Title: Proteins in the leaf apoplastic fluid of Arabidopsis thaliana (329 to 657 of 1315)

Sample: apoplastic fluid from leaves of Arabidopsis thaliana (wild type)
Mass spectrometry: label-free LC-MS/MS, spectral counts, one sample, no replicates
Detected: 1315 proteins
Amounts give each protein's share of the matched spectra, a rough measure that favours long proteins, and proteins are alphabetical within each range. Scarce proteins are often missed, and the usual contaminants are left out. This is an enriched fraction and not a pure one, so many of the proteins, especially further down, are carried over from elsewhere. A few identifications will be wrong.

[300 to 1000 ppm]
AAE3 (Oxalate--CoA ligase): usual location: cytoplasm; AAO (L-ascorbate oxidase): usual location: secreted; ACBP6 (Acyl-CoA-binding domain-containing protein 6): usual location: cytoplasm and cell membrane; ACO2 (Aconitate hydratase 2, mitochondrial): usual location: mitochondrion; ACO3 (Aconitate hydratase 3, mitochondrial): usual location: mitochondrion and cytoplasm; ACT2 (Actin-2): usual location: cytoplasm and cytoskeleton; ADF3 (Actin-depolymerizing factor 3): usual location: cytoplasm and cytoskeleton; AGAL3 (Alpha-galactosidase 3): usual location: secreted and cell wall; AHB2 (Anaerobic nitrite reductase AHB2): usual location: cytoplasm and nucleus; AIP1-2 (Actin-interacting protein 1-2); AIR12 (Auxin-induced in root cultures protein 12): usual location: cell membrane; ALDH2B4 (Aldehyde dehydrogenase family 2 member B4, mitochondrial): usual location: mitochondrion; ALDH7B4 (Aldehyde dehydrogenase family 7 member B4); AMI1 (Amidase 1): usual location: cytoplasm and nucleus; APF1 (Aspartyl protease family protein 1): usual location: cell membrane; APP1 (Aminopeptidase P1): usual location: cytoplasm and cell membrane; APP2 (Aminopeptidase P2): usual location: plastid and chloroplast; APS2 (ATP sulfurylase 2): usual location: plastid and chloroplast; APXS (L-ascorbate peroxidase S, chloroplastic/mitochondrial): usual location: mitochondrion and plastid; ARGAH2 (Arginase 2, chloroplastic/mitochondrial): usual location: mitochondrion and plastid; ASP1 (Aspartate aminotransferase, mitochondrial): usual location: mitochondrion; At1g02335 (Germin-like protein subfamily 2 member 2): usual location: secreted and extracellular space; At1g04820 (TORTIFOLIA 2, tubulin alpha-4 chain); At1g08110 (Lactoylglutathione lyase); At1g09640 (Probable elongation factor 1-gamma 1); At1g12090 (extensin-like protein); At1g13930 (Nodulin-related protein 2); AT1G15140.1 (FERREDOXIN-NADP(+) OXIDOREDUCTASE -LIKE); AT1G17100.1 (cytosolic heme (tetrapyrrole) binding protein 1, haem-binding protein 1); At1g29880 (Glycine--tRNA ligase, mitochondrial 1): usual location: mitochondrion and cytoplasm.
At1g30230 (Elongation factor 1-delta 1); AT1G48860.1 (5-enolpyruvylshikimate-3-phosphate synthase); At1g50380 (Prolyl endopeptidase); AT1G51805.1 (stress induced factor 3); At1g51890 (Probable LRR receptor-like protein kinase At1g51890): usual location: cell membrane; At1g61900 (Uncharacterized GPI-anchored protein At1g61900): usual location: cell membrane; At1g62780 (Dimethylallyl, adenosine tRNA methylthiotransferase); At1g67280 (Probable lactoylglutathione lyase, chloroplastic): usual location: plastid and chloroplast; At1g70820 (phosphoglucomutase (alpha-D-glucose-1,6-bisphosphate-dependent)); At1g71950 (Subtilisin Propeptide-Like Inhibitor 1); At1g72060 (Serine-type endopeptidase inhibitor); At1g78460 (cytosolic heme (tetrapyrrole) binding protein 3); At1g78850 (EP1-like glycoprotein 3): usual location: secreted and cell wall; At2g05790 (glucan endo-1,3-beta-D-glucosidase); At2g19940 (Probable N-acetyl-gamma-glutamyl-phosphate reductase, chloroplastic): usual location: plastid and chloroplast; At2g20690 (Riboflavin synthase); At2g21250 (NAD(P)-linked oxidoreductase superfamily protein); At2g23200 (Probable receptor-like protein kinase At2g23200): usual location: membrane; AT2G26740.1 (soluble epoxide hydrolase); At2g28790 (Pathogenesis-related thaumatin superfamily protein); At2g31390 (Probable fructokinase-1); At2g32240 (PAMP-INDUCED COILED COIL); At2g35810 (Ureidoglycolate hydrolase); At2g38870 (Protease inhibitor); At2g40600 (Appr-1-p processing enzyme family protein); At2g43580 (Endochitinase At2g43580); At2g44050 (6,7-dimethyl-8-ribityllumazine synthase, chloroplastic): usual location: plastid and chloroplast; At2g44210 (At2g44210/F4I1.2); At2g44790 (Uclacyanin-2): usual location: cell membrane; At2g44920 (Thylakoid lumenal 15 kDa protein 1, chloroplastic): usual location: plastid and chloroplast.
At2g47010 (Calcium/calcium/calmodulin-dependent Serine/Threonine-kinase); At3g02730 (Thioredoxin F1, chloroplastic): usual location: plastid and chloroplast; At3g05900 (Uncharacterized protein); At3g07470 (DUF538 family protein); At3g13560 (Glucan endo-1,3-beta-glucosidase 4): usual location: cell membrane; At3g14920 (Peptide N-acetyl-beta-D-glucosaminyl asparaginase amidase A N-terminal domain-containing protein); At3g16850 (Polygalacturonase Clade F 5); At3g47520 (Malate dehydrogenase, chloroplastic): usual location: plastid and chloroplast; At3g47560 (Alpha/beta-Hydrolases superfamily protein); AT3G48720.1 (DEFICIENT IN CUTIN FERULATE); At3g51330 (Eukaryotic aspartyl protease family protein); At3g53180 (nodulin/glutamine synthase-like protein); At3g53950 (GALACTOSE OXIDASE-LIKE 2); At3g62110 (Polygalacturonase Clade F 10); At3g62120 (Proline--tRNA ligase, cytoplasmic): usual location: cytoplasm and cytosol; At4g00165 (Putative lipid-binding protein At4g00165): usual location: secreted; At4g09670 (Uncharacterized oxidoreductase At4g09670); At4g12900 (Gamma interferon responsive lysosomal thiol (GILT) reductase family protein); At4g13360 (3-hydroxyisobutyryl-CoA hydrolase-like protein 3, mitochondrial): usual location: mitochondrion; At4g17830 (Acetylornithine deacetylase); At4g18970 (GDSL esterase/lipase At4g18970): usual location: secreted; At4g19880 (Uncharacterized protein At4g19880); At4g21580 (Enoyl reductase (ER) domain-containing protein); At4g29680 (Alkaline-phosphatase-like family protein); At4g39970 (Haloacid dehalogenase-like hydrolase domain-containing protein At4g39970): usual location: plastid and chloroplast; At5g06060 (Tropinone reductase homolog At5g06060); At5g08300 (Succinate--CoA ligase [ADP-forming] subunit alpha-1, mitochondrial): usual location: mitochondrion; At5g11420 (BIIDXI-like protein At5g11420): usual location: secreted and cell wall; AT5G13420.1 (Glc-hypersensitive mutant 2, transaldolase 2); At5g14260 (Uncharacterized protein At5g14260).
At5g16400 (Thioredoxin F2, chloroplastic): usual location: plastid and chloroplast; At5g18470 (Bulb-type lectin domain-containing protein); At5g27470 (Serine--tRNA ligase, cytoplasmic): usual location: cytoplasm and cytosol; At5g28840 (GDP-mannose 3,5-epimerase); AT5G36210.1; At5g41870 (Polygalacturonase Clade F 15); At5g42100 (Glucan endo-1,3-beta-glucosidase 10): usual location: cell membrane and cell junction; At5g43830 (DUF3700 domain-containing protein); At5g44390 (Berberine bridge enzyme-like 25): usual location: secreted and cell wall; At5g56260 (Putative 4-hydroxy-4-methyl-2-oxoglutarate aldolase 3); At5g56890 (Protein kinase superfamily protein); At5g59670 (Receptor-like protein kinase At5g59670): usual location: cell membrane; At5g66090 (Cell wall integrity/stress response component); At5g66530 (glucose-6-phosphate 1-epimerase); atpA (ATP synthase subunit alpha, chloroplastic): usual location: plastid and chloroplast; atpB (ATP synthase subunit beta, chloroplastic): usual location: plastid and chloroplast; ATTI1 (Defensin-like protein 195): usual location: secreted; ATTI3 (Defensin-like protein 194): usual location: secreted; ATTI4 (Defensin-like protein 196): usual location: secreted; AXS2 (UDP-D-apiose/UDP-D-xylose synthase 2): usual location: cytoplasm; BAM2 (Beta-amylase 2, chloroplastic): usual location: plastid and chloroplast; BFRUCT3 (Acid beta-fructofuranosidase 3, vacuolar): usual location: membrane and vacuole; BGAL10 (Beta-galactosidase 10): usual location: secreted and extracellular space; BGAL12 (Beta-galactosidase 12): usual location: secreted and extracellular space; BGAL17 (Beta-galactosidase 17): usual location: secreted and extracellular space; BGAL3 (Beta-galactosidase 3): usual location: secreted and extracellular space; BGAL6 (Beta-galactosidase 6): usual location: secreted and extracellular space; BSL1 (Serine/threonine-protein phosphatase BSL1): usual location: nucleus; BXL3 (Beta-D-xylosidase 3): usual location: secreted and extracellular space; C/VIF1 (Cell wall / vacuolar inhibitor of fructosidase 1): usual location: vacuole.
CAC2 (Biotin carboxylase, chloroplastic): usual location: plastid and chloroplast; CAD4 (Cinnamyl alcohol dehydrogenase 4); CAD7 (Cinnamyl alcohol dehydrogenase 7); CAM7 (Calmodulin-7): usual location: cell membrane and nucleus; CARB (Carbamoyl phosphate synthase arginine-specific large chain, chloroplastic): usual location: plastid and chloroplast; CATHB3 (Cathepsin B-like protease 3): usual location: vacuole; CBR2 (NADH-cytochrome b5 reductase-like protein): usual location: mitochondrion; CDSP32 (Thioredoxin-like protein CDSP32, chloroplastic): usual location: plastid and chloroplast; CGS1 (Cystathionine gamma-synthase 1, chloroplastic): usual location: plastid and chloroplast; ChiC (Class V chitinase); CKX4 (Cytokinin dehydrogenase 4): usual location: secreted and extracellular space; CLPB3 (Chaperone protein ClpB3, chloroplastic): usual location: plastid and chloroplast; CLPC1 (Chaperone protein ClpC1, chloroplastic): usual location: plastid and chloroplast; CLPT1 (ATP-dependent Clp protease ATP-binding subunit CLPT1, chloroplastic): usual location: plastid and chloroplast; CML13 (Probable calcium-binding protein CML13); CML27 (Probable calcium-binding protein CML27); COR15A (Protein COLD-REGULATED 15A, chloroplastic): usual location: plastid and chloroplast; COR47 (Dehydrin COR47); CP29B (RNA-binding protein CP29B, chloroplastic): usual location: plastid and chloroplast; CRRSP38 (Cysteine-rich repeat secretory protein 38): usual location: secreted; CRT1 (Calreticulin-1): usual location: endoplasmic reticulum; CSY4 (Citrate synthase 4, mitochondrial): usual location: mitochondrion; CYCLASE2 (Cyclase-like protein 2): usual location: secreted and extracellular space; CYN (Cyanate hydratase); CYP18-3 (Peptidyl-prolyl cis-trans isomerase CYP18-3): usual location: cytoplasm; CYP18-4 (Peptidyl-prolyl cis-trans isomerase CYP18-4): usual location: cytoplasm; CYSC1 (Bifunctional L-3-cyanoalanine synthase/cysteine synthase C1, mitochondrial): usual location: mitochondrion; DJ1A (Protein DJ-1 homolog A): usual location: cytoplasm and cytosol; EMB1144 (Chorismate synthase, chloroplastic): usual location: plastid and chloroplast; ENODL13 (Early nodulin-like protein 13): usual location: cell membrane.
ENODL14 (Early nodulin-like protein 14): usual location: cell membrane; ENODL15 (Early nodulin-like protein 15): usual location: cell membrane; ERD10 (Dehydrin ERD10); ERD14 (Dehydrin ERD14); FAH (Fumarylacetoacetase); FBA3 (Fructose-bisphosphate aldolase 3, chloroplastic): usual location: plastid and chloroplast; FKBP13 (Peptidyl-prolyl cis-trans isomerase FKBP13, chloroplastic): usual location: plastid and chloroplast; FLA4 (Fasciclin-like arabinogalactan protein 4): usual location: cell membrane; FLA9 (Fasciclin-like arabinogalactan protein 9): usual location: cell membrane; GDI1 (Guanosine nucleotide diphosphate dissociation inhibitor 1); GDPDL4 (Glycerophosphodiester phosphodiesterase GDPDL4): usual location: cell membrane; GLB1 (Nitrogen regulatory protein P-II homolog): usual location: plastid and chloroplast; GLN1-1 (Glutamine synthetase cytosolic isozyme 1-1): usual location: cytoplasm; GLPK (Glycerol kinase): usual location: cytoplasm and cytosol; GLT1 (Glutamate synthase 1 [NADH], chloroplastic): usual location: plastid and chloroplast; GPX1 (Phospholipid hydroperoxide glutathione peroxidase 1, chloroplastic): usual location: plastid and chloroplast; GPX6 (Probable phospholipid hydroperoxide glutathione peroxidase 6, mitochondrial): usual location: mitochondrion; GRF10 (14-3-3-like protein GF14 epsilon): usual location: nucleus and cytoplasm; GRF4 (14-3-3-like protein GF14 phi): usual location: nucleus and cytoplasm; GRF7 (14-3-3-like protein GF14 nu): usual location: nucleus and cytoplasm; GRF8 (14-3-3-like protein G-BOX factor 14 kappa): usual location: nucleus and cytoplasm; GRF9 (14-3-3-like protein GF14 mu): usual location: nucleus and cytoplasm; GRXC2 (Glutaredoxin-C2): usual location: cytoplasm; GSA1 (Glutamate-1-semialdehyde 2,1-aminomutase 1, chloroplastic): usual location: plastid and chloroplast; GSH1 (Glutamate--cysteine ligase, chloroplastic): usual location: plastid and chloroplast; GSH2 (Glutathione synthetase, chloroplastic): usual location: plastid and chloroplast; GSTL2 (Glutathione S-transferase L2, chloroplastic): usual location: plastid and chloroplast; GSTU20 (Glutathione S-transferase U20): usual location: nucleus and cytoplasm; GSTU5 (Glutathione S-transferase U5): usual location: cytoplasm and cytosol; HACL (2-hydroxyacyl-CoA lyase).
HEL (Hevein-like preproprotein): usual location: vacuole; HEMB1 (Delta-aminolevulinic acid dehydratase 1, chloroplastic): usual location: plastid and chloroplast; HEXO1 (Beta-hexosaminidase 1): usual location: vacuole; HOL1 (Thiocyanate methyltransferase 1); HPCA1 (Leucine-rich repeat receptor protein kinase HPCA1): usual location: cell membrane; HS1 (Stress-response A/B barrel domain-containing protein HS1); HSP70-15 (Heat shock 70 kDa protein 15): usual location: cytoplasm and nucleus; HSP70-7 (Heat shock 70 kDa protein 7, chloroplastic): usual location: plastid and chloroplast; HSP90-5 (Heat shock protein 90-5, chloroplastic): usual location: plastid and chloroplast; IIL1 (3-isopropylmalate dehydratase large subunit, chloroplastic): usual location: plastid and chloroplast; IMDH3 (3-isopropylmalate dehydrogenase 3, chloroplastic): usual location: plastid and chloroplast; IMPL1 (Phosphatase IMPL1, chloroplastic): usual location: plastid and chloroplast; IPP2 (Isopentenyl-diphosphate Delta-isomerase II, chloroplastic): usual location: plastid and chloroplast; KIN2 (Stress-induced protein KIN2); LAP2 (Leucine aminopeptidase 2, chloroplastic): usual location: plastid and chloroplast; LLP (Lectin-like protein): usual location: secreted and extracellular space; LTP1 (Non-specific lipid-transfer protein 1): usual location: secreted and cell wall; LTP3 (Non-specific lipid-transfer protein 3); LTP6 (Non-specific lipid-transfer protein 6); LTPG1 (Non-specific lipid transfer protein GPI-anchored 1): usual location: cell membrane and secreted; LYM1 (LysM domain-containing GPI-anchored protein 1): usual location: cell membrane and secreted; LYM2 (LysM domain-containing GPI-anchored protein 2): usual location: cell membrane; LYSA2 (Diaminopimelate decarboxylase 2, chloroplastic): usual location: plastid and chloroplast; MDAR2 (Monodehydroascorbate reductase 2): usual location: cytoplasm; MEE23 (Monolignol oxidoreductase AtBBE-like 15): usual location: secreted and cell wall; MES3 (Methylesterase 3); MET1 (Protein MET1, chloroplastic): usual location: plastid and chloroplast; MMT1 (Methionine S-methyltransferase): usual location: cytoplasm; MNS3 (Mannosyl-oligosaccharide 1,2-alpha-mannosidase MNS3): usual location: Golgi; MOD1 (Enoyl-[acyl-carrier-protein] reductase [NADH], chloroplastic): usual location: plastid and chloroplast.
MSD1 (Superoxide dismutase [Mn] 1, mitochondrial): usual location: mitochondrion; MSR4 (Peptide methionine sulfoxide reductase A4, chloroplastic): usual location: plastid and chloroplast; MTHFR2 (Methylenetetrahydrofolate reductase (NADH) 2); NDPK2 (Nucleoside diphosphate kinase II, chloroplastic): usual location: plastid and chloroplast; NDPK3 (Nucleoside diphosphate kinase III, chloroplastic/mitochondrial): usual location: plastid and chloroplast; NEET (CDGSH iron-sulfur domain-containing protein NEET): usual location: plastid and chloroplast; NIA2 (Nitrate reductase [NADH] 2); NLP3 (Omega-amidase, chloroplastic): usual location: plastid and chloroplast; NMT3 (Phosphoethanolamine N-methyltransferase 3): usual location: cytoplasm; NSP1 (Thiohydroximate-O-sulfate sulfur/sulfate-lyase (nitrile-forming) NSP1); NTRC (NADPH-dependent thioredoxin reductase 3): usual location: plastid and chloroplast; NUDT3 (Nudix hydrolase 3); OPR1 (12-oxophytodienoate reductase 1): usual location: cytoplasm; OXP1 (5-oxoprolinase 1): usual location: cytoplasm; P23-1 (Co-chaperone protein p23-1): usual location: cytoplasm and nucleus; PAA2 (Proteasome subunit alpha type-6-B): usual location: cytoplasm and nucleus; PAC1 (Proteasome subunit alpha type-4-A): usual location: cytoplasm and nucleus; PAE1 (Proteasome subunit alpha type-5-A): usual location: cytoplasm and nucleus; PAE6 (Pectin acetylesterase 6): usual location: secreted and cell wall; PAE7 (Pectin acetylesterase 7): usual location: secreted and cell wall; PAP1 (Probable inactive purple acid phosphatase 1): usual location: secreted; PAP2 (Probable inactive purple acid phosphatase 2): usual location: secreted; PATL2 (Patellin-2): usual location: membrane and cytoplasm; PBA1 (Proteasome subunit beta type-6): usual location: cytoplasm and nucleus; PBF1 (Proteasome subunit beta type-1): usual location: cytoplasm and nucleus; PBG1 (Proteasome subunit beta type-4): usual location: cytoplasm and nucleus; PDH-E1 ALPHA (Pyruvate dehydrogenase E1 component subunit alpha-3, chloroplastic): usual location: plastid and chloroplast; PDIL1-2 (Protein disulfide isomerase-like 1-2): usual location: endoplasmic reticulum; PER17 (Peroxidase 17): usual location: secreted and vacuole; PER21 (Peroxidase 21).
PER63 (Peroxidase 63): usual location: secreted; PER71 (Peroxidase 71): usual location: secreted; PETE (Plastocyanin minor isoform, chloroplastic): usual location: plastid and chloroplast; PFP-ALPHA1 (Pyrophosphate--fructose 6-phosphate 1-phosphotransferase subunit alpha 1): usual location: cytoplasm; PGD2 (6-phosphogluconate dehydrogenase, decarboxylating 2): usual location: cytoplasm and cytosol; PGD3 (6-phosphogluconate dehydrogenase, decarboxylating 3, chloroplastic): usual location: plastid and chloroplast; PGIC (Glucose-6-phosphate isomerase, cytosolic): usual location: cytoplasm; PGIP1 (Polygalacturonase inhibitor 1): usual location: secreted and cell wall; PGM2 (Probable 2,3-bisphosphoglycerate-independent phosphoglycerate mutase 2): usual location: cytoplasm; PLA2-ALPHA (Phospholipase A2-alpha): usual location: secreted and Golgi; PMM (Phosphomannomutase): usual location: cytoplasm; PPC3-1.2 (Probable protein phosphatase 2C 20); PPD4 (PsbP domain-containing protein 4, chloroplastic): usual location: plastid and chloroplast; PPDK (Pyruvate, phosphate dikinase 1, chloroplastic): usual location: plastid and chloroplast; PRF1 (Profilin-1): usual location: cytoplasm and cytoskeleton; PRXQ (Peroxiredoxin Q, chloroplastic): usual location: plastid and chloroplast; PSAE1 (Photosystem I reaction center subunit IV A, chloroplastic): usual location: plastid and chloroplast; PSAT1 (Phosphoserine aminotransferase 1, chloroplastic): usual location: plastid and chloroplast; PSBQ1 (Oxygen-evolving enhancer protein 3-1, chloroplastic): usual location: plastid and chloroplast; PSBQ2 (Oxygen-evolving enhancer protein 3-2, chloroplastic): usual location: plastid and chloroplast; PSBT (Photosystem II 5 kDa protein, chloroplastic): usual location: plastid and chloroplast; RAF1.2 (Rubisco accumulation factor 1.2, chloroplastic): usual location: plastid and chloroplast; RAN1 (GTP-binding nuclear protein Ran-1): usual location: nucleus; RBG7 (Glycine-rich RNA-binding protein 7): usual location: cytoplasm and nucleus; RBG8 (Glycine-rich RNA-binding protein 8): usual location: cytoplasm and nucleus; RCCR (Red chlorophyll catabolite reductase, chloroplastic): usual location: plastid and chloroplast; RD21B (Probable cysteine protease RD21B); RIDA (Reactive Intermediate Deaminase A, chloroplastic): usual location: plastid and chloroplast; RLK902 (Probable inactive receptor kinase RLK902): usual location: cell membrane; RPL13AB (Large ribosomal subunit protein uL13y).
RPL13B (Large ribosomal subunit protein eL13z): usual location: cytoplasm; RPL9B (Large ribosomal subunit protein uL6z/uL6y); RPN3A (26S proteasome non-ATPase regulatory subunit 3 homolog A); RPS4B (Small ribosomal subunit protein eS4y): usual location: cytoplasm; RPS8A (Small ribosomal subunit protein eS8z); RPS9B (Small ribosomal subunit protein uS4z); SAL1 (3'(2'),5'-bisphosphate nucleotidase 1); SBT2.1 (Subtilisin-like protease SBT2.1): usual location: secreted; SD17 (Receptor-like serine/threonine-protein kinase SD1-7): usual location: cell membrane; SDH (Sorbitol dehydrogenase): usual location: mitochondrion and cell membrane; SFGH (S-formylglutathione hydrolase); SOX (Sulfite oxidase): usual location: peroxisome; SPDSYN2 (Spermidine synthase 2); SPP2 (Probable sucrose-phosphatase 2); SQD1 (UDP-sulfoquinovose synthase, chloroplastic): usual location: plastid and chloroplast; SUMO1 (Small ubiquitin-related modifier 1): usual location: nucleus and cytoplasm; SUS1 (Sucrose synthase 1); THI1 (Thiamine thiazole synthase, chloroplastic): usual location: plastid and chloroplast; TIG (Trigger factor-like protein TIG, Chloroplastic): usual location: plastid and chloroplast; TL17 (Thylakoid lumenal 17.4 kDa protein, chloroplastic): usual location: plastid and chloroplast; TRE1 (Trehalase): usual location: cell membrane and cytoplasm; TRX5 (Thioredoxin H5): usual location: cytoplasm; TRXM2 (Thioredoxin M2, chloroplastic): usual location: plastid and chloroplast; TS1 (Threonine synthase 1, chloroplastic): usual location: plastid and chloroplast; TUFA (Elongation factor Tu, chloroplastic): usual location: plastid and chloroplast; UGD2 (UDP-glucose 6-dehydrogenase 2); UGP1 (UTP--glucose-1-phosphate uridylyltransferase 1): usual location: cytoplasm; UGT88A1 (UDP-glycosyltransferase 88A1); UPP (Uracil phosphoribosyltransferase, chloroplastic): usual location: plastid and chloroplast; UVR8 (Ultraviolet-B receptor UVR8): usual location: nucleus and cytoplasm.
UXS3 (UDP-glucuronic acid decarboxylase 3): usual location: cytoplasm; VHA-B3 (V-type proton ATPase subunit B3): usual location: vacuole; WIN1 (Acetylornithine aminotransferase, chloroplastic/mitochondrial): usual location: plastid and chloroplast.

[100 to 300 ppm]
ACP4 (Acyl carrier protein 4, chloroplastic): usual location: plastid and chloroplast; AIG2LB (AIG2-like protein B): usual location: cell membrane; APA1 (Aspartic proteinase A1): usual location: vacuole; At3g02740 (Peptidase A1 domain-containing protein); AT3G07720.1; AT4G12290.1 (Copper Amine Oxidase); At4g18810 (NAD(P)-binding Rossmann-fold superfamily protein); BCAT3 (Branched-chain-amino-acid aminotransferase 3, chloroplastic): usual location: plastid and chloroplast; BGAL1 (Beta-galactosidase 1): usual location: secreted and extracellular space; BGAL9 (Beta-galactosidase 9): usual location: secreted and extracellular space; CLPP4 (ATP-dependent Clp protease proteolytic subunit 4, chloroplastic): usual location: plastid and chloroplast; DIR1 (Putative lipid-transfer protein DIR1): usual location: secreted and extracellular space.
FLA7 (Fasciclin-like arabinogalactan protein 7): usual location: cell membrane; GATA (Glutamyl-tRNA(Gln) amidotransferase subunit A, chloroplastic/mitochondrial): usual location: mitochondrion and plastid; GLYR1 (Glyoxylate/succinic semialdehyde reductase 1): usual location: cytoplasm and cytosol; HPR2 (Glyoxylate/hydroxypyruvate reductase A HPR2): usual location: cytoplasm; PAF1 (Proteasome subunit alpha type-1-A): usual location: cytoplasm and nucleus; PDLP2 (Plasmodesmata-located protein 2): usual location: cell membrane and cell junction; PER39 (Peroxidase 39): usual location: secreted; PKP1 (Plastidial pyruvate kinase 1, chloroplastic): usual location: plastid and chloroplast; PPA2 (Soluble inorganic pyrophosphatase 2): usual location: cytoplasm; PRXIIB (Peroxiredoxin-2B): usual location: cytoplasm; RPN1A (26S proteasome non-ATPase regulatory subunit 2 homolog A): usual location: nucleus and cytoplasm; SBP1 (Selenium-binding protein 1).
THIC (Phosphomethylpyrimidine synthase, chloroplastic): usual location: plastid and chloroplast; UGT89C1 (Flavonol 7-O-rhamnosyltransferase).